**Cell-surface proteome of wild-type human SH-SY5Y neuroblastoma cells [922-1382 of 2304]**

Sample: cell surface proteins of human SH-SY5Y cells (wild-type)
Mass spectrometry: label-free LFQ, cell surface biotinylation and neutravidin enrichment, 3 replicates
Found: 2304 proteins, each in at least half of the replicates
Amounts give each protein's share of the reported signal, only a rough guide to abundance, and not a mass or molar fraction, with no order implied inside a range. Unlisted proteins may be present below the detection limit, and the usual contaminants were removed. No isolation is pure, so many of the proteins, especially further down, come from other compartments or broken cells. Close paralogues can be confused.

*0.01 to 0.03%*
Alanine--tRNA ligase, mitochondrial (AARS2); ATP-binding cassette sub-family B member 6 (ABCB6); ATP-binding cassette sub-family C member 5 (ABCC5); ATP-binding cassette sub-family D member 3 (ABCD3); ATP-binding cassette sub-family E member 1 (ABCE1); Complex I assembly factor ACAD9, mitochondrial (ACAD9); Medium-chain specific acyl-CoA dehydrogenase, mitochondrial (ACADM); Very long-chain specific acyl-CoA dehydrogenase, mitochondrial (ACADVL); ATP-citrate synthase (ACLY); Cytosolic acyl coenzyme A thioester hydrolase (ACOT7); Fatty acid CoA ligase Acsl3 (ACSL3); Actin-like protein 6A (ACTL6A); Alpha-actinin-4 (ACTN4); Alpha-centractin (ACTR1A); Disintegrin and metalloproteinase domain-containing protein 23 (ADAM23); Disintegrin and metalloproteinase domain-containing protein 9 (ADAM9); Alpha-adducin (ADD1); Adhesion G protein-coupled receptor A3 (ADGRA3); Proteasomal ubiquitin receptor ADRM1 (ADRM1).
1-acyl-sn-glycerol-3-phosphate acyltransferase alpha (AGPAT1); Alkyldihydroxyacetonephosphate synthase, peroxisomal (AGPS); Adenosylhomocysteinase (AHCY); Apoptosis-inducing factor 1, mitochondrial (AIFM1); GTP:AMP phosphotransferase AK3, mitochondrial (AK3); Aldehyde dehydrogenase X, mitochondrial (ALDH1B1); Dolichyl-phosphate beta-glucosyltransferase (ALG5); THO complex subunit 4 (ALYREF); AP-2 complex subunit beta (AP2B1); ADP-ribosylation factor 5 (ARF5); Actin-related protein 2/3 complex subunit 4 (ARPC4); Acid-sensing ion channel 1 (ASIC1); Aspartyl/asparaginyl beta-hydroxylase (ASPH); Endoplasmic reticulum transmembrane helix translocase (ATP13A1); ATP synthase F(0) complex subunit f, mitochondrial (ATP5MF); ATP synthase peripheral stalk subunit d, mitochondrial (ATP5PD); V-type proton ATPase 116 kDa subunit a 1 (ATP6V0A1); Beta-1,3-galactosyltransferase 6 (B3GALT6); Beta-1,4-galactosyltransferase 3 (B4GALT3).
Beta-1,4-galactosyltransferase 4 (B4GALT4); Beta-1,4-glucuronyltransferase 1 (B4GAT1); Tyrosine-protein kinase BAZ1B (BAZ1B); Bromodomain-containing protein 7 (BRD7); Ribosome biogenesis protein BRX1 homolog (BRIX1); ADP-ribosyl cyclase/cyclic ADP-ribose hydrolase 2 (BST1); Uncharacterized protein C1orf159 (C1orf159); Complement component 1 Q subcomponent-binding protein, mitochondrial (C1QBP); Soluble calcium-activated nucleotidase 1 (CANT1); Probable cysteine--tRNA ligase, mitochondrial (CARS2); Voltage-dependent calcium channel beta subunit-associated regulatory protein (CBARP); Chromobox protein homolog 5 (CBX5); CD63 antigen (CD63); CD81 antigen (CD81); Hsp90 co-chaperone Cdc37 (CDC37); Cell division control protein 42 homolog (CDC42); Cadherin-11 (CDH11); Cadherin EGF LAG seven-pass G-type receptor 2 (CELSR2); Carbohydrate sulfotransferase 12 (CHST12).
Chondroitin sulfate synthase 1 (CHSY1); Chloride channel CLIC-like protein 1 (CLCC1); Chloride intracellular channel protein 1 (CLIC1); ATP-dependent Clp protease proteolytic subunit, mitochondrial (CLPP); Citramalyl-CoA lyase, mitochondrial (CLYBL); Metal transporter CNNM2 (CNNM2); Metal transporter CNNM4 (CNNM4); Contactin-associated protein 1 (CNTNAP1); Collagen alpha-1(VI) chain (COL6A1); Collagen alpha-2(VI) chain (COL6A2); Catechol O-methyltransferase (COMT); Coronin-1B (CORO1B); Cleavage and polyadenylation specificity factor subunit 7 (CPSF7); Carnitine O-palmitoyltransferase 1, liver isoform (CPT1A); Probable serine carboxypeptidase CPVL (CPVL); Cysteine-rich protein 2 (CRIP2); Casein kinase II subunit beta (CSNK2B); Catenin alpha-2 (CTNNA2); Catenin delta-1 (CTNND1).
Cathepsin B (CTSB); NADH-cytochrome b5 reductase 3 (CYB5R3); Cytoplasmic FMR1-interacting protein 1 (CYFIP1); Aspartate--tRNA ligase, mitochondrial (DARS2); ATP-dependent RNA helicase DDX1 (DDX1); ATP-dependent RNA helicase DDX39A (DDX39A); Probable ATP-dependent RNA helicase DDX6 (DDX6); Protein DEK (DEK); Derlin-2 (DERL2); DnaJ homolog subfamily A member 1 (DNAJA1); DnaJ homolog subfamily C member 10 (DNAJC10); DnaJ homolog subfamily C member 3 (DNAJC3); Dynamin-2 (DNM2); Deoxyuridine 5'-triphosphate nucleotidohydrolase, mitochondrial (DUT); Dynein light chain 1, cytoplasmic (DYNLL1/DYNLL2); Evolutionarily conserved signaling intermediate in Toll pathway, mitochondrial (ECSIT); Elongation factor 1-alpha 2 (EEF1A2); Ephrin-A5 (EFNA5); Eukaryotic translation initiation factor 2 subunit 3 (EIF2S3/EIF2S3B).
Eukaryotic translation initiation factor 3 subunit A (EIF3A); Eukaryotic translation initiation factor 3 subunit B (EIF3B); Eukaryotic translation initiation factor 3 subunit C (EIF3C/EIF3CL); Eukaryotic translation initiation factor 3 subunit E (EIF3E); Eukaryotic translation initiation factor 3 subunit F (EIF3F); ELAV-like protein 4 (ELAVL4/ELAVL2); ER membrane protein complex subunit 10 (EMC10); Erlin-1 (ERLIN1); Electron transfer flavoprotein subunit alpha, mitochondrial (ETFA); FAS-associated factor 2 (FAF2); Protein FAM162A (FAM162A); Protein FAM171A1 (FAM171A1); Protein FAM171A2 (FAM171A2); FERM, ARHGEF and pleckstrin domain-containing protein 1 (FARP1); NADPH:adrenodoxin oxidoreductase, mitochondrial (FDXR); Flap endonuclease 1 (FEN1); Fermitin family homolog 2 (FERMT2); Fumarate hydratase, mitochondrial (FH); Pre-mRNA 3'-end-processing factor FIP1 (FIP1L1).
Peptidyl-prolyl cis-trans isomerase FKBP7 (FKBP7); Peptidyl-prolyl cis-trans isomerase FKBP8 (FKBP8); Filamin-B (FLNB); Flotillin-1 (FLOT1); Flotillin-2 (FLOT2); pre-rRNA 2'-O-ribose RNA methyltransferase FTSJ3 (FTSJ3); Frizzled-1 (FZD1); Frizzled-7 (FZD7); Polypeptide N-acetylgalactosaminyltransferase 1 (GALNT1); Polypeptide N-acetylgalactosaminyltransferase 14 (GALNT14); Glycine--tRNA ligase (GARS1); Glycine cleavage system H protein, mitochondrial (GCSH); Gamma-glutamyl hydrolase (GGH); Alpha-galactosidase A (GLA); Guanine nucleotide-binding protein G(q) subunit alpha (GNAQ); Guanine nucleotide-binding protein G(I)/G(S)/G(O) subunit gamma-2 (GNG2); Guanine nucleotide-binding protein G(I)/G(S)/G(O) subunit gamma-4 (GNG4); Guanine nucleotide-binding protein G(I)/G(S)/G(O) subunit gamma-5 (GNG5); Guanine nucleotide-binding protein-like 3 (GNL3).
Glypican-4 (GPC4); Glycerol-3-phosphate dehydrogenase, mitochondrial (GPD2); Eukaryotic peptide chain release factor GTP-binding subunit ERF3A (GSPT1); Glutathione S-transferase P (GSTP1); GDH/6PGL endoplasmic bifunctional protein (H6PD); Histidine--tRNA ligase, mitochondrial (HARS2); Haloacid dehalogenase-like hydrolase domain-containing 5 (HDHD5); HEAT repeat-containing protein 1 (HEATR1); Beta-hexosaminidase subunit alpha (HEXA); 3-hydroxyisobutyrate dehydrogenase, mitochondrial (HIBADH); HIG1 domain family member 2A, mitochondrial (HIGD2A); Heterogeneous nuclear ribonucleoprotein D-like (HNRNPDL); Heterogeneous nuclear ribonucleoprotein F (HNRNPF); Heterogeneous nuclear ribonucleoprotein U-like protein 2 (HNRNPUL2); Heat shock 70 kDa protein 13 (HSPA13); Heat shock 70 kDa protein 4 (HSPA4); Heat shock protein 105 kDa (HSPH1); Isoleucine--tRNA ligase, cytoplasmic (IARS1); Isocitrate dehydrogenase [NAD] subunit alpha, mitochondrial (IDH3A).
Interleukin enhancer-binding factor 3 (ILF3); Inosine-5'-monophosphate dehydrogenase 2 (IMPDH2); Importin-4 (IPO4); Ras GTPase-activating-like protein IQGAP1 (IQGAP1); Integrin alpha-3 (ITGA3); Integrin alpha-6 (ITGA6); Integrin beta-3 (ITGB3); Integrin beta-5 (ITGB5); Integral membrane protein 2C (ITM2C); UPF0606 protein KIAA1549 (KIAA1549); Uncharacterized protein KIAA2013 (KIAA2013); Kin of IRRE-like protein 1 (KIRREL1); Importin subunit alpha-1 (KPNA2); Cytosol aminopeptidase (LAP3); Leucine--tRNA ligase, cytoplasmic (LARS1); Lysocardiolipin acyltransferase 1 (LCLAT1); LEM domain-containing protein 2 (LEMD2); Lipase maturation factor 2 (LMF2); Lanosterol synthase (LSS).
Tyrosine-protein kinase Lyn (LYN); ADP-ribose glycohydrolase MACROD1 (MACROD1); m-AAA protease-interacting protein 1, mitochondrial (MAIP1); Lysosomal alpha-mannosidase (MAN2B1); Glycoprotein endo-alpha-1,2-mannosidase-like protein (MANEAL); DNA replication licensing factor MCM6 (MCM6); NAD-dependent malic enzyme, mitochondrial (ME2); Lactadherin (MFGE8); Alpha-1,6-mannosyl-glycoprotein 2-beta-N-acetylglucosaminyltransferase (MGAT2); Alpha-1,6-mannosylglycoprotein 6-beta-N-acetylglucosaminyltransferase A (MGAT5); E3 ubiquitin-protein ligase MGRN1 (MGRN1); MICOS complex subunit MIC13 (MICOS13); Matrix metalloproteinase-16 (MMP16); Mannosyl-oligosaccharide glucosidase (MOGS); DBH-like monooxygenase protein 1 (MOXD1); Large ribosomal subunit protein uL16m (MRPL16); Large ribosomal subunit protein mL48 (MRPL48); Large ribosomal subunit protein mL50 (MRPL50); Small ribosomal subunit protein bS16m (MRPS16).
Small ribosomal subunit protein uS2m (MRPS2); Small ribosomal subunit protein mS25 (MRPS25); Small ribosomal subunit protein mS27 (MRPS27); Large ribosomal subunit protein mL65 (MRPS30); Small ribosomal subunit protein mS31 (MRPS31); Small ribosomal subunit protein mS34 (MRPS34); Small ribosomal subunit protein mS35 (MRPS35); Small ribosomal subunit protein uS7m (MRPS7); Small ribosomal subunit protein uS9m (MRPS9); NADH-ubiquinone oxidoreductase chain 1 (MT-ND1); Metastasis-associated protein MTA2 (MTA2); Protein LYRIC (MTDH); C-1-tetrahydrofolate synthase, cytoplasmic (MTHFD1); Metaxin-1 (MTX1); Myeloid-associated differentiation marker (MYADM); Myb-binding protein 1A (MYBBP1A); Myosin light polypeptide 6 (MYL6); Nascent polypeptide-associated complex subunit alpha, muscle-specific form (NACA); Asparagine--tRNA ligase, cytoplasmic (NARS1).
Nuclear autoantigenic sperm protein (NASP); RNA cytidine acetyltransferase (NAT10); NAD(P)H-hydrate epimerase (NAXE); NADH dehydrogenase [ubiquinone] 1 alpha subcomplex subunit 8 (NDUFA8); Complex I intermediate-associated protein 30, mitochondrial (NDUFAF1); Neurofibromin (NF1); Neuroligin-2 (NLGN2); Neurolysin, mitochondrial (NLN); Nucleolar complex protein 2 homolog (NOC2L); 28S rRNA (cytosine(4447)-C(5))-methyltransferase (NOP2); Neurogenic locus notch homolog protein 2 (NOTCH2); Puromycin-sensitive aminopeptidase (NPEPPS); GTPase NRas (NRAS); Neuropilin-2 (NRP2); 2-oxoglutarate dehydrogenase complex component E1 (OGDH); 2-oxoglutarate and iron-dependent oxygenase domain-containing protein 3 (OGFOD3); Delta-type opioid receptor (OPRD1); Mitochondrial inner membrane protein OXA1L (OXA1L); Endoplasmic reticulum protein SC65 (P3H4).
RNA polymerase II-associated factor 1 homolog (PAF1); Protein-L-isoaspartate(D-aspartate) O-methyltransferase (PCMT1); Proliferating cell nuclear antigen (PCNA); Pyruvate dehydrogenase E1 component subunit beta, mitochondrial (PDHB); ATP-dependent 6-phosphofructokinase, muscle type (PFKM); Profilin-2 (PFN2); Membrane-associated progesterone receptor component 2 (PGRMC2); Paired mesoderm homeobox protein 2A (PHOX2A); GPI-anchor transamidase component PIGS (PIGS); Plexin-A2 (PLXNA2); Plexin-B1 (PLXNB1); Mitochondrial-processing peptidase subunit alpha (PMPCA); Podocalyxin-like protein 2 (PODXL2); GDP-fucose protein O-fucosyltransferase 1 (POFUT1); Protein O-glucosyltransferase 1 (POGLUT1); Protein O-glucosyltransferase 2 (POGLUT2); Protein O-glucosyltransferase 3 (POGLUT3); Polymerase delta-interacting protein 2 (POLDIP2); Inorganic pyrophosphatase (PPA1).
Serine/threonine-protein phosphatase PP1-gamma catalytic subunit (PPP1CC); Serine/threonine-protein phosphatase 2A catalytic subunit beta isoform (PPP2CB/PPP2CA); Serine/threonine-protein phosphatase 2A 65 kDa regulatory subunit A alpha isoform (PPP2R1A); Peroxiredoxin-5, mitochondrial (PRDX5); Protein arginine N-methyltransferase 1 (PRMT1); Major prion protein (PRNP); Serine/threonine-protein kinase PRP4 homolog (PRP4K); Proteasome subunit alpha type-6 (PSMA6); Proteasome subunit alpha type-7 (PSMA7/PSMA8); Proteasome subunit beta type-1 (PSMB1); Proteasome subunit beta type-4 (PSMB4); Proteasome subunit beta type-5 (PSMB5); 26S proteasome regulatory subunit 8 (PSMC5); 26S proteasome non-ATPase regulatory subunit 2 (PSMD2); Tyrosine-protein phosphatase non-receptor type 11 (PTPN11); Receptor-type tyrosine-protein phosphatase gamma (PTPRG); Peptidyl-tRNA hydrolase 2, mitochondrial (PTRH2); Pyrroline-5-carboxylate reductase 1, mitochondrial (PYCR1); Glutamine--tRNA ligase (QARS1).
Ras-related protein Rab-11B (RAB11B); Ras-related protein Rab-13 (RAB13); Ras-related protein Rab-2A (RAB2A); DNA repair protein RAD50 (RAD50); Arginine--tRNA ligase, cytoplasmic (RARS1); RNA-binding protein 42 (RBM42); RNA-binding motif protein, X-linked 2 (RBMX2); Protein RCC2 (RCC2); Retinol dehydrogenase 11 (RDH11); RELT-like protein 1 (RELL1); Rhomboid domain-containing protein 2 (RHBDD2); Transforming protein RhoA (RHOA); Mitochondrial Rho GTPase 2 (RHOT2); Replication protein A 70 kDa DNA-binding subunit (RPA1); Large ribosomal subunit protein eL34 (RPL34); Large ribosomal subunit protein P1 (RPLP1); Small ribosomal subunit protein uS2 (RPSA); RRP12-like protein (RRP12); U3 small nucleolar RNA-interacting protein 2 (RRP9).
Serine/Arginine-related protein 53 (RSRC1); RNA-splicing ligase RtcB homolog (RTCB); Reticulon-4 receptor-like 2 (RTN4RL2); RuvB-like 1 (RUVBL1); RuvB-like 2 (RUVBL2); Scaffold attachment factor B1 (SAFB); Small COPII coat GTPase SAR1A (SAR1A); Serine--tRNA ligase, mitochondrial (SARS2); Secretory carrier-associated membrane protein 1 (SCAMP1); Protein scribble homolog (SCRIB); Septin-2 (SEPTIN2); Septin-7 (SEPTIN7); Septin-9 (SEPTIN9); Splicing factor 1 (SF1); Splicing factor, suppressor of white-apricot homolog (SFSWAP); Sphingosine-1-phosphate lyase 1 (SGPL1); Sodium-dependent phosphate transporter 1 (SLC20A1); Solute carrier family 23 member 2 (SLC23A2); Mitochondrial ornithine transporter 1 (SLC25A15).
Mitochondrial glutamate carrier 1 (SLC25A22); Solute carrier family 26 member 6 (SLC26A6); Sodium-coupled neutral amino acid symporter 2 (SLC38A2); Choline transporter-like protein 1 (SLC44A1); Sodium/calcium exchanger 2 (SLC8A2); SWI/SNF complex subunit SMARCC1 (SMARCC1); SWI/SNF complex subunit SMARCC2 (SMARCC2); NHP2-like protein 1 (SNU13); Signal peptidase complex subunit 2 (SPCS2); Serine palmitoyltransferase 1 (SPTLC1); Signal recognition particle receptor subunit alpha (SRPRA); Serine/arginine-rich splicing factor 2 (SRSF2); Serine/arginine-rich splicing factor 4 (SRSF4); Metalloreductase STEAP3 (STEAP3); Stress-induced-phosphoprotein 1 (STIP1); Sushi domain-containing protein 5 (SUSD5); Synaptotagmin-1 (SYT1); Testis-expressed protein 10 (TEX10); Dimethyladenosine transferase 2, mitochondrial (TFB2M).
Protein THEM6 (THEM6); Mitochondrial import inner membrane translocase subunit Tim23 (TIMM23/TIMM23B); Transmembrane 9 superfamily member 1 (TM9SF1); Transmembrane 9 superfamily member 4 (TM9SF4); Calcium load-activated calcium channel (TMCO1); Transmembrane emp24 domain-containing protein 10 (TMED10); Transmembrane protein 205 (TMEM205); Transmembrane protein 87A (TMEM87A); Transmembrane and immunoglobulin domain-containing protein 2 (TMIGD2); Protein O-mannosyl-transferase TMTC3 (TMTC3); Transportin-1 (TNPO1); Torsin-1A (TOR1A); Torsin-1A-interacting protein 2 (TOR1AIP2); Tropomyosin alpha-3 chain (TPM3); Tripeptidyl-peptidase 1 (TPP1); Protein-tyrosine sulfotransferase 1 (TPST1); Transformer-2 protein homolog beta (TRA2B); Translocating chain-associated membrane protein 1 (TRAM1); Elongation factor Ts, mitochondrial (TSFM).
Tetraspanin-15 (TSPAN15); Titin (TTN); Ubiquitin-like domain-containing CTD phosphatase 1 (UBLCP1); Ubiquinol-cytochrome c reductase complex assembly factor 1 (UQCC1); Vesicle-associated membrane protein-associated protein A (VAPA); Vesicle-associated membrane protein-associated protein B/C (VAPB); Vasorin (VASN); Synaptic vesicle membrane protein VAT-1 homolog (VAT1); Vacuole membrane protein 1 (VMP1); Exportin-1 (XPO1); Exportin-5 (XPO5); X-ray repair cross-complementing protein 5 (XRCC5); Xyloside xylosyltransferase 1 (XXYLT1); 14-3-3 protein eta (YWHAH); BUB3-interacting and GLEBS motif-containing protein ZNF207 (ZNF207).

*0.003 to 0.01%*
Aconitate hydratase, mitochondrial (ACO2); Adenylate kinase 2, mitochondrial (AK2); Amyloid-beta precursor protein (APP); Rho GDP-dissociation inhibitor 1 (ARHGDIA); Acid ceramidase (ASAH1); Outer mitochondrial transmembrane helix translocase (ATAD1); Polyamine-transporting ATPase 13A3 (ATP13A3); Plasma membrane calcium-transporting ATPase 4 (ATP2B4); Beta-1,3-glucosyltransferase (B3GLCT); Bromodomain-containing protein 4 (BRD4); Caprin-1 (CAPRIN1); Chromobox protein homolog 3 (CBX3); CD9 antigen (CD9); Cyclin-dependent kinase 5 (CDK5); Calcium homeostasis endoplasmic reticulum protein (CHERP); Carnitine O-palmitoyltransferase 2, mitochondrial (CPT2); Protein disulfide isomerase CRELD2 (CRELD2).
Crooked neck-like protein 1 (CRNKL1); C-terminal-binding protein 2 (CTBP2); Probable ATP-dependent RNA helicase DDX27 (DDX27); Probable ATP-dependent RNA helicase DDX47 (DDX47); ATP-dependent RNA helicase DDX50 (DDX50); Dehydrogenase/reductase SDR family member 7 (DHRS7); DnaJ homolog subfamily C member 11 (DNAJC11); Eukaryotic translation initiation factor 2 subunit 2 (EIF2S2); Eukaryotic translation initiation factor 3 subunit G (EIF3G); Eukaryotic peptide chain release factor subunit 1 (ETF1); Protein FAM210A (FAM210A); Far upstream element-binding protein 1 (FUBP1); Stalled ribosome sensor GCN1 (GCN1); Vitamin K-dependent gamma-carboxylase (GGCX); Glutathione S-transferase kappa 1 (GSTK1); General transcription factor 3C polypeptide 2 (GTF3C2); Hydroxymethylglutaryl-CoA lyase, mitochondrial (HMGCL).
Hyaluronidase-2 (HYAL2); Isocitrate dehydrogenase [NAD] subunit beta, mitochondrial (IDH3B); Interferon gamma receptor 1 (IFNGR1); Importin-7 (IPO7); Importin-9 (IPO9); Voltage-gated inwardly rectifying potassium channel KCNH2 (KCNH2); LIM domain and actin-binding protein 1 (LIMA1); Leucyl-cystinyl aminopeptidase (LNPEP); Acyl-CoA:lysophosphatidylglycerol acyltransferase 1 (LPGAT1); Volume-regulated anion channel subunit LRRC8D (LRRC8D); Melanoma-associated antigen D2 (MAGED2); DNA replication licensing factor MCM2 (MCM2); DNA replication licensing factor MCM4 (MCM4); DNA replication licensing factor MCM7 (MCM7); Multiple epidermal growth factor-like domains protein 9 (MEGF9); Glutathione S-transferase 3, mitochondrial (MGST3); Matrix metalloproteinase-15 (MMP15).
Large ribosomal subunit protein mL43 (MRPL43); Large ribosomal subunit protein mL55 (MRPL55); Small ribosomal subunit protein mS40 (MRPS18B); Metastasis-associated protein MTA1 (MTA1); Myosin-10 (MYH10); Neurofilament medium polypeptide (NEFM); Nucleolar complex protein 3 homolog (NOC3L); 3-oxoacyl-[acyl-carrier-protein] synthase, mitochondrial (OXSM); Polyadenylate-binding protein 1 (PABPC1); Polyadenylate-binding protein 2 (PABPN1); Parkinson disease protein 7 (PARK7); Protocadherin beta-14 (PCDHB14); Programmed cell death 6-interacting protein (PDCD6IP); Sister chromatid cohesion protein PDS5 homolog B (PDS5B); Phosphoribosylformylglycinamidine synthase (PFAS); Phosphoglycerate mutase 1 (PGAM1); PHD finger protein 6 (PHF6).
GPI ethanolamine phosphate transferase 2, catalytic subunit (PIGG); GPI-anchor transamidase component PIGU (PIGU); Plexin-A3 (PLXNA3); GDP-fucose protein O-fucosyltransferase 2 (POFUT2); DNA-directed RNA polymerase II subunit RPB2 (POLR2B); NADPH--cytochrome P450 reductase (POR); Proteasome subunit alpha type-1 (PSMA1); 26S proteasome regulatory subunit 4 (PSMC1); 26S proteasome regulatory subunit 7 (PSMC2); Double-strand-break repair protein rad21 homolog (RAD21); Ran-specific GTPase-activating protein (RANBP1); RNA-binding protein 14 (RBM14); GTP-binding protein Rheb (RHEB); Rho-related GTP-binding protein RhoG (RHOG); Required for meiotic nuclear division protein 1 homolog (RMND1); Ribosomal RNA processing protein 1 homolog B (RRP1B); Splicing factor, arginine/serine-rich 19 (SCAF1).
Selenoprotein F (SELENOF); Septin-11 (SEPTIN11); Septin-6 (SEPTIN6); Serine hydroxymethyltransferase, mitochondrial (SHMT2); Chromaffin granule amine transporter (SLC18A1); Serrate RNA effector molecule homolog (SRRT); Serine/arginine-rich splicing factor 10 (SRSF10); Stromal interaction molecule 1 (STIM1); Succinate--CoA ligase [ADP-forming] subunit beta, mitochondrial (SUCLA2); Succinate--CoA ligase [ADP/GDP-forming] subunit alpha, mitochondrial (SUCLG1); Talin-1 (TLN1); Triosephosphate isomerase (TPI1); Tubulin gamma-1 chain (TUBG1/TUBG2); Thioredoxin domain-containing protein 15 (TXNDC15); Ubiquitin-conjugating enzyme E2 D2 (UBE2D2/UBE2D3); Vacuolar protein sorting-associated protein 35 (VPS35); YTH domain-containing family protein 2 (YTHDF2).
Zinc finger CCCH-type antiviral protein 1-like (ZC3HAV1L); CAAX prenyl protease 1 homolog (ZMPSTE24).